Title: THAS1 (Thalianol synthase 1), Arabidopsis thaliana

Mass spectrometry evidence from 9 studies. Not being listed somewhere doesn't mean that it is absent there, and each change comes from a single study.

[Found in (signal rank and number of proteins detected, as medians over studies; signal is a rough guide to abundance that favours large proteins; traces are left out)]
  root — #2800 of 6600 (5 studies, 960 to 3800)

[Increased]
  jasmonic acid vs control medium, in chromatin-enriched fraction of 5-day-old etiolated Arabidopsis thaliana al6 mutant seedling shoots: quantified only in al6 JA (n=3)
  150 mM NaCl (24 h) vs control medium, in roots of 21-day-old Arabidopsis thaliana Col-0 seedlings: 1.7× (n=3)
  lon1-1 mutant vs wild type Col-0, in 8-day-old dark-grown seedlings of Arabidopsis thaliana: 3× (n=3)
  nitrogen starvation vs control with nitrogen, in Arabidopsis thaliana Col-0 plants: 15× (n=4)
  nitrogen starvation vs control with nitrogen, in atg5 knockout, in Arabidopsis thaliana plants: 2.3× (n=4)
  nitrogen starvation vs control with nitrogen, in atg8 nine-gene mutant, in Arabidopsis thaliana plants: 2.6× (n=4)

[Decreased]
  300 mM mannitol vs control, 24 h, in roots of Arabidopsis thaliana Col-0 seedlings: 2.1× (n=4)
  10 mM KNO3 vs 1 mM KNO3, in nlp7 mutant, in roots of 11-day-old Arabidopsis thaliana seedlings: 2.1× (n=4)